# Metabolites in roots of uninoculated African bermudagrass line AB03

Roots were taken from greenhouse-grown clones of African bermudagrass (Cynodon transvaalensis) line AB03, which is susceptible to the sting nematode Belonolaimus longicaudatus. These plants grew in sand and were never exposed to nematodes, so they serve as the uninfested reference for this line. Sting nematodes are migratory ectoparasites that feed on roots from outside the tissue.

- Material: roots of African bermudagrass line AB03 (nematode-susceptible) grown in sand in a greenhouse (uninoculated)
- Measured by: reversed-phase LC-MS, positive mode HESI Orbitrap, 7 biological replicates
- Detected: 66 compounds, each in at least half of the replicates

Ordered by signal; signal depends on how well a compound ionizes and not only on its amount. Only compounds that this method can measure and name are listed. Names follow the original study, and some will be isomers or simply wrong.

| Rank | Metabolite |
| --- | --- |
| 1 | Glutamic acid |
| 2 | Betaine |
| 3 | Erythritol |
| 4 | Hexose disaccharide |
| 5 | Citric acid |
| 6 | Glutamine |
| 7 | 4-Guanidinobutanoic acid |
| 8 | Aspartic acid |
| 9 | Carnitine |
| 10 | Glucosamine or Mannosamine |
| 11 | Leucine |
| 12 | Glutathione disulfide |
| 13 | D-Malic acid |
| 14 | Pyroglutamic acid |
| 15 | Phosphocholine |
| 16 | Isoleucine |
| 17 | GABA |
| 18 | Phenylalanine |
| 19 | Pipecolic acid |
| 20 | Tyrosine |
| 21 | Tryptophan |
| 22 | 4-Hydroxyphenylglycine |
| 23 | Glycerol |
| 24 | Threonine or Homoserine |
| 25 | Hexose |
| 26 | Citrulline |
| 27 | Phosphate |
| 28 | Proline |
| 29 | Alanine or Sarcosine |
| 30 | 1-Aminocyclopropanecarboxylic acid |
| 31 | 2-Aminoadipic acid or N-Methylglutamic acid |
| 32 | Guanine |
| 33 | Phenethylamine |
| 34 | Isocitric acid |
| 35 | Picolinic acid |
| 36 | Hexose 6-phosphate |
| 37 | 5'-Deoxyadenosine |
| 38 | LPC 16:0 |
| 39 | Pyridoxal |
| 40 | Pantothenic acid |
| 41 | Hexitol |
| 42 | Quinic acid |
| 43 | Cytosine |
| 44 | Creatine |
| 45 | LL-2,6-Diaminopimelic acid |
| 46 | trans-Cinnamic acid |
| 47 | Lactic acid |
| 48 | Methyl beta-D-galactoside |
| 49 | LPE 18:1 |
| 50 | Sulcatol |
| 51 | Trigonelline |
| 52 | 2-Oxoglutaric acid |
| 53 | Uric acid |
| 54 | Stachyose |
| 55 | Palmitoleic acid |
| 56 | Camphor |
| 57 | Methionine |
| 58 | Succinic acid |
| 59 | Arachidonic acid |
| 60 | Pentitol |
| 61 | Isocytosine |
| 62 | Eugenol or Isoeugenol |
| 63 | N-alpha-Acetyllysine |
| 64 | Caffeic acid |
| 65 | Nonanoic acid |
| 66 | Spermidine |

Glutamate, glycine betaine and erythritol lead the list, and free amino acids and sugars make up much of it, as expected for grass roots. Glycine betaine is a common osmoprotectant in grasses. Citrulline and creatine are detected here at higher levels than in the other lines.